## Equus caballus SERBP1 (SERPINE1 mRNA binding protein 1)

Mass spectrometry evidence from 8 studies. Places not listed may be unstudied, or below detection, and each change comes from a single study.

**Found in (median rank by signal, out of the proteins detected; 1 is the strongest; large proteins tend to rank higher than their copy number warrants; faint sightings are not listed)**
- myofibroblasts  rank 430 of 3200 (1 study)
- endometrium  rank 480 of 2000 (1 study)
- superficial digital flexor tendon  rank 770 of 4600 (1 study)
- common digital extensor tendon  rank 740 of 3800 (1 study)
- deep digital flexor tendon  rank 820 of 3900 (1 study)
- articular cartilage  rank 890 of 3000 (1 study)
- right ventricle  rank 1100 of 4600 (1 study)
- dental pulp  rank 520 of 880 (1 study)
- right atrium  rank 1400 of 3900 (2 studies, 990 to 1700)
- left ventricle  rank 1400 of 3600 (2 studies, 980 to 1800)
- left atrium  rank 1400 of 3100 (3 studies, 1200 to 1600)